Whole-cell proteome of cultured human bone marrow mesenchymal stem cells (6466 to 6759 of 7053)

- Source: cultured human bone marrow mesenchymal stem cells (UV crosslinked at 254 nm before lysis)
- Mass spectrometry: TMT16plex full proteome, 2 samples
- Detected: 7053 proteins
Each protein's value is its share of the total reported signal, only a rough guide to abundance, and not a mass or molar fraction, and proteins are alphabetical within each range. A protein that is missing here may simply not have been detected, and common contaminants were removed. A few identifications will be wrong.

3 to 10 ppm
A0A0U1RQM0 (PCNA-associated factor); AAED1 (Thioredoxin-like protein AAED1); ABHD5 (1-acylglycerol-3-phosphate O-acyltransferase ABHD5); ACTR6 (Actin-related protein 6); ADAMTSL1 (ADAMTS-like protein 1); ADARB1 (Double-stranded RNA-specific editase 1); ADAT3 (HCG22695, isoform CRA_a); ADGB (Androglobin); AGGF1 (Angiogenic factor with G patch and FHA domains 1); AIF1L (Allograft inflammatory factor 1-like); ALKBH2 (DNA oxidative demethylase ALKBH2); ALKBH4 (Alpha-ketoglutarate-dependent dioxygenase alkB homolog 4); ALKBH8 (tRNA (carboxymethyluridine(34)-5-O)-methyltransferase ALKBH8); AMIGO2 (Amphoterin-induced protein 2); AMMECR1 (Nuclear protein AMMECR1); ANKRD26 (Ankyrin repeat domain-containing protein 26); AP4S1 (AP-4 complex subunit sigma-1); AP5Z1 (AP-5 complex subunit zeta-1); AREL1 (Apoptosis-resistant E3 ubiquitin protein ligase 1); ARHGAP23 (Rho GTPase-activating protein 23); ARHGAP32 (Rho GTPase-activating protein 32); ARHGAP42 (Rho GTPase-activating protein 42); ARID4A (AT-rich interactive domain-containing protein 4A); ARVCF (Armadillo repeat protein deleted in velo-cardio-facial syndrome); AS3MT (Arsenite methyltransferase); ASB1 (Ankyrin repeat and SOCS box protein 1); ASXL2 (Putative Polycomb group protein ASXL2).
ATE1 (Arginyl-tRNA--protein transferase 1); ATF2 (Cyclic AMP-dependent transcription factor ATF-2); ATG13 (Autophagy-related protein 13); ATP8B2 (Phospholipid-transporting ATPase ID); ATXN3 (Ataxin-3); ATXN7L3B (Ataxin-7-like protein 3B); AUH (Methylglutaconyl-CoA hydratase, mitochondrial); B8ZZF3 (Mediator of RNA polymerase II transcription subunit 26); BCL2L12 (BCL2L12 protein isoform 5); BCL9 (B-cell CLL/lymphoma 9 protein); BDP1 (Transcription factor TFIIIB component B'' homolog); BLTP3A (Bridge-like lipid transfer protein family member 3A); BRCA1 (Breast cancer type 1 susceptibility protein); BTN3A3 (Butyrophilin subfamily 3 member A3); C1orf43 (Protein C1orf43); CAAP1 (Caspase activity and apoptosis inhibitor 1); CCDC97 (Coiled-coil domain-containing protein 97); CCNL2 (Cyclin-L2); CD164 (Sialomucin core protein 24); CDC25C (M-phase inducer phosphatase 3); CDC42SE2 (CDC42 small effector protein 2); CDK8 (Cyclin-dependent kinase 8); CENPT (Centromere protein T); CETN3 (Centrin-3); CHIC2 (Cysteine-rich hydrophobic domain-containing protein 2); CHN1 (N-chimaerin); CKS2 (Cyclin-dependent kinases regulatory subunit 2).
CLCN5 (H(+)/Cl(-) exchange transporter 5); CLOCK (Circadian locomoter output cycles protein kaput); COL16A1 (Collagen alpha-1(XVI) chain); COL9A1 (Collagen alpha-1(IX) chain); COQ10B (Coenzyme Q-binding protein COQ10 homolog B, mitochondrial); CPA4 (Carboxypeptidase A4); CREB3L1 (Cyclic AMP-responsive element-binding protein 3-like protein 1); CRELD1 (Protein disulfide isomerase CRELD1); CRIM1 (Cysteine-rich motor neuron 1 protein); CSNK1G1 (Casein kinase I isoform gamma-1); CTU1 (Cytoplasmic tRNA 2-thiolation protein 1); CYB561D2 (Transmembrane reductase CYB561D2); CYTH1 (Cytohesin-1); DCAF10 (DDB1- and CUL4-associated factor 10); DCTPP1 (dCTP pyrophosphatase 1); DMAC1 (Distal membrane-arm assembly complex protein 1); DNAJB5 (DnaJ homolog subfamily B member 5); DPAGT1 (UDP-N-acetylglucosamine--dolichyl-phosphate N-acetylglucosaminephosphotransferase); DPH7 (Diphthine methyltransferase); DPYSL4 (Dihydropyrimidinase-related protein 4); DTL (Denticleless protein homolog); ECE2 (Endothelin-converting enzyme 2); EIF2AK3 (Eukaryotic translation initiation factor 2-alpha kinase 3); ENOSF1 (Mitochondrial enolase superfamily member 1); ERF (ETS domain-containing transcription factor ERF); EVI5L (EVI5-like protein); EVL (Ena/VASP-like protein).
FAM169A (Soluble lamin-associated protein of 75 kDa); FAM193B (Protein FAM193B); FAM73A (Mitoguardin-1); FBXO5 (F-box only protein 5); FOPNL (LisH domain-containing protein FOPNL); FUCA1 (Tissue alpha-L-fucosidase); GALNT14 (Polypeptide N-acetylgalactosaminyltransferase 14); GANC (Neutral alpha-glucosidase C); GAS2L1 (GAS2-like protein 1); GDPGP1 (GDP-D-glucose phosphorylase 1); GPATCH2 (G patch domain-containing protein 2); GPSM2 (G-protein-signaling modulator 2); GRB10 (Growth factor receptor-bound protein 10); GRK6 (Protein-serine/threonine kinase); HDHD3 (Haloacid dehalogenase-like hydrolase domain-containing protein 3); HIVEP2 (Transcription factor HIVEP2); HMGN2 (Non-histone chromosomal protein HMG-17); HSD17B8 ((3R)-3-hydroxyacyl-CoA dehydrogenase); HSP90AB4P (Putative heat shock protein HSP 90-beta 4); HTRA3 (Serine protease HTRA3); IDUA (Alpha-L-iduronidase); IFRD1 (Interferon-related developmental regulator 1); IGSF3 (Immunoglobulin superfamily member 3); IL17RA (Interleukin-17 receptor A); IPPK (Inositol-pentakisphosphate 2-kinase); ISOC2 (Isochorismatase domain-containing protein 2); ITPRIPL2 (Inositol 1,4,5-trisphosphate receptor-interacting protein-like 2).
JPH1 (Junctophilin-1); KDELR1 (ER lumen protein-retaining receptor 1); KHDC4 (KH homology domain-containing protein 4); KHNYN (Protein KHNYN); KIF18B (Kinesin-like protein KIF18B); KLF12 (Krueppel-like factor 12); KLF13 (Krueppel-like factor 13); KLHL11 (Kelch-like protein 11); KLHL13 (Kelch-like protein 13); KMT2D (Histone-lysine N-methyltransferase 2D); KRT8 (Keratin, type II cytoskeletal 8); LCMT2 (tRNA wybutosine-synthesizing protein 4); LCOR (Ligand-dependent corepressor); LETMD1 (LETM1 domain-containing protein 1); LHFPL2 (LHFPL tetraspan subfamily member 2 protein); LMBR1 (Limb region 1 protein homolog); LRCH2 (Leucine-rich repeat and calponin homology domain-containing protein 2); LRP10 (Low-density lipoprotein receptor-related protein 10); LSM1 (U6 snRNA-associated Sm-like protein LSm1); LTBR (Tumor necrosis factor receptor superfamily member 3); LYPLA2 (Acyl-protein thioesterase 2); MAGED4 (Melanoma-associated antigen D4); MAP3K5 (Mitogen-activated protein kinase kinase kinase 5); MAP4K3 (Mitogen-activated protein kinase kinase kinase kinase 3); MAP9 (MAP9 protein); MAPK12 (Mitogen-activated protein kinase); MATN2 (Matrilin-2).
ME3 (Malic enzyme); MED31 (Mediator of RNA polymerase II transcription subunit 31); MEF2C (Myocyte-specific enhancer factor 2C); METTL10 (Protein-lysine N-methyltransferase METTL10); METTL2B (tRNA N(3)-cytidine methyltransferase METTL2B); MFSD8 (Major facilitator superfamily domain-containing protein 8); MIER2 (Mesoderm induction early response protein 2); MLLT10 (Protein AF-10); MLST8 (Target of rapamycin complex subunit LST8); MRGBP (MRG/MORF4L-binding protein); MRM2 (rRNA methyltransferase 2, mitochondrial); MSANTD4 (Myb/SANT-like DNA-binding domain-containing protein 4); MSC (Musculin); MTMR3 (Myotubularin related protein 3, isoform CRA_e); MUS81 (Crossover junction endonuclease MUS81); MYC (Myc proto-oncogene protein); MYL1 (Myosin light chain 1/3, skeletal muscle isoform); NAA40 (N-alpha-acetyltransferase 40); NABP1 (SOSS complex subunit B2); NAGPA (N-acetylglucosamine-1-phosphodiester alpha-N-acetylglucosaminidase); NCKIPSD (NCK-interacting protein with SH3 domain); NID1 (Nidogen-1); NIPAL3 (NIPA-like protein 3); NPAT (Protein NPAT); NTHL1 (Endonuclease III-like protein 1); OLFML2B (Olfactomedin-like protein 2B); OLFML3 (Olfactomedin-like protein 3).
ORC1 (Origin recognition complex subunit 1); PAAT (ATPase PAAT); PALD1 (Paladin); PAMR1 (Inactive serine protease PAMR1); PAN2 (PAN2-PAN3 deadenylation complex catalytic subunit PAN2); PCDH7 (Protocadherin-7); PDZD11 (PDZ domain-containing protein 11); PEX6 (Peroxisomal ATPase PEX6); PFKFB2 (6-phosphofructo-2-kinase/fructose-2,6-bisphosphatase 2); PHF1 (PHD finger protein 1); PHF12 (PHD finger protein 12); PHOSPHO1 (Phosphoethanolamine/phosphocholine phosphatase); PIAS2 (E3 SUMO-protein ligase PIAS2); PIAS4 (E3 SUMO-protein ligase PIAS4); PIH1D1 (PIH1 domain-containing protein 1); PITX1 (Pituitary homeobox 1); PLEKHA1 (Pleckstrin homology domain-containing family A member 1); PLEKHA7 (Pleckstrin homology domain-containing family A member 7); PLEKHM1 (Pleckstrin homology domain-containing family M member 1); PLEKHO1 (Pleckstrin homology domain-containing family O member 1); PMS2 (Mismatch repair endonuclease PMS2); PNISR (Arginine/serine-rich protein PNISR); POC5 (Centrosomal protein POC5); POLL (DNA polymerase lambda); POMK (Protein O-mannose kinase); PPP1R3D (Protein phosphatase 1 regulatory subunit 3D); PRAG1 (Inactive tyrosine-protein kinase PRAG1).
PRDM10 (PR domain zinc finger protein 10); PRKCE (Protein kinase C epsilon type); PRMT6 (Protein arginine N-methyltransferase 6); PROSER2 (Chromosome 10 open reading frame 47, isoform CRA_b); PSMG4 (Proteasome assembly chaperone 4); PSRC1 (Proline/serine-rich coiled-coil protein 1); PTMA (Prothymosin alpha); PUSL1 (tRNA pseudouridine synthase-like 1); R3HDM2 (R3H domain-containing protein 2); RAD51C (DNA repair protein RAD51 homolog 3); RETREG3 (Reticulophagy regulator 3); RFX7 (DNA-binding protein RFX7); RHBDF2 (Inactive rhomboid protein 2); RIC8B (Synembryn-B); RIMOC1 (RAB7A-interacting MON1-CCZ1 complex subunit 1); RLF (Zinc finger protein Rlf); RNF135 (E3 ubiquitin-protein ligase RNF135); RNF138 (E3 ubiquitin-protein ligase RNF138); RP9 (Retinitis pigmentosa 9 protein); RREB1 (Ras-responsive element-binding protein 1); RSAD1 (Radical S-adenosyl methionine domain-containing protein 1, mitochondrial); RSRC1 (Serine/Arginine-related protein 53); RWDD2A (RWD domain-containing protein 2A); RXRA (Retinoic acid receptor RXR-alpha); RXRB (Retinoic acid receptor RXR-beta); S100PBP (S100P-binding protein); SAGE1 (Sarcoma antigen 1).
SAPCD2 (Suppressor APC domain-containing protein 2); SCHIP1 (Schwannomin-interacting protein 1); SCMH1 (Polycomb protein SCMH1); SCNM1 (Sodium channel modifier 1); SDHAF1 (Succinate dehydrogenase assembly factor 1, mitochondrial); SECISBP2 (Selenocysteine insertion sequence-binding protein 2); SEMA5A (Semaphorin-5A); SFRP1 (Secreted frizzled-related protein 1); SGF29 (SAGA-associated factor 29); SH3BP5 (SH3 domain-binding protein 5); SIRT3 (NAD-dependent protein deacetylase sirtuin-3, mitochondrial); SKI (Ski oncogene); SLC12A6 (Solute carrier family 12 member 6); SLC16A7 (Monocarboxylate transporter 2); SLC22A18 (Solute carrier family 22 (Organic cation transporter), member 18, isoform CRA_a); SLC25A25 (Mitochondrial adenyl nucleotide antiporter SLC25A25); SLC27A3 (Long-chain fatty acid transport protein 3); SLC39A6 (Zinc transporter ZIP6); SLC41A3 (Solute carrier family 41 member 3); SLC4A4 (Electrogenic sodium bicarbonate cotransporter 1); SLC9A6 (Sodium/hydrogen exchanger 6); SMOC1 (SPARC-related modular calcium-binding protein 1); SMPD2 (Sphingomyelin phosphodiesterase 2); SMPDL3B (Acid sphingomyelinase-like phosphodiesterase 3b); SNX16 (Sorting nexin-16); SP7 (Transcription factor Sp7); SPOP (Speckle-type POZ protein).
ST6GALNAC4 (Alpha-N-acetyl-neuraminyl-2,3-beta-galactosyl-1,3-N-acetyl-galactosaminide alpha-2,6-sialyltransferase); STK32C (Serine/threonine-protein kinase 32C); STOML1 (Stomatin-like protein 1); STON1-GTF2A1L (Protein STON1-GTF2A1L); STXBP6 (Syntaxin-binding protein 6); SURF1 (SURF1-like protein); SYTL2 (Synaptotagmin-like protein 2); TADA1 (Transcriptional adapter 1); TAF10 (Transcription initiation factor TFIID subunit 10); TAF4B (Transcription initiation factor TFIID subunit 4B); TBC1D22B (TBC1 domain family member 22B); TECPR1 (Tectonin beta-propeller repeat-containing protein 1); TFE3 (Transcription factor E3); THBD (Thrombomodulin); TINF2 (TERF1-interacting nuclear factor 2); TM7SF3 (Transmembrane 7 superfamily member 3); TMCO6 (Transmembrane and coiled-coil domain-containing protein 6); TMEM161B (Transmembrane protein 161B); TMEM168 (Transmembrane protein 168); TMEM185B (Transmembrane protein 185B); TMEM63A (Mechanosensitive cation channel TMEM63A); TNRC18 (Trinucleotide repeat-containing gene 18 protein); TNRC6C (Trinucleotide repeat-containing gene 6C protein); TOMM40L (Mitochondrial import receptor subunit TOM40B); TOR2A (Torsin-2A); TPGS2 (Tubulin polyglutamylase complex subunit 2); TRAK2 (Trafficking kinesin-binding protein 2).
TRMT61B (tRNA (adenine(58)-N(1))-methyltransferase, mitochondrial); TSEN54 (tRNA-splicing endonuclease subunit Sen54); TTC25 (Tetratricopeptide repeat protein 25); TTC7A (Tetratricopeptide repeat domain 7A, isoform CRA_a); UQCC3 (Ubiquinol-cytochrome-c reductase complex assembly factor 3); USP38 (Ubiquitin carboxyl-terminal hydrolase 38); USP53 (Ubiquitin carboxyl-terminal hydrolase 53); VEZT (Vezatin); VPS13B (Intermembrane lipid transfer protein VPS13B); WDR20 (WD repeat-containing protein 20); WDR60 (WD repeat-containing protein 60); WEE1 (Wee1-like protein kinase); WNK2 (Serine/threonine-protein kinase WNK2); WRAP73 (WD repeat domain 8, isoform CRA_c); YOD1 (Ubiquitin thioesterase OTU1); ZBTB10 (Zinc finger and BTB domain-containing protein 10); ZCCHC7 (Zinc finger CCHC domain-containing protein 7); ZFAND5 (AN1-type zinc finger protein 5); ZNF131 (Zinc finger protein 131); ZNF22 (Zinc finger protein 22); ZNF302 (Zinc finger protein 302); ZNF316 (Zinc finger protein 316); ZNF655 (Zinc finger protein 655); ZNHIT3 (Zinc finger HIT domain-containing protein 3).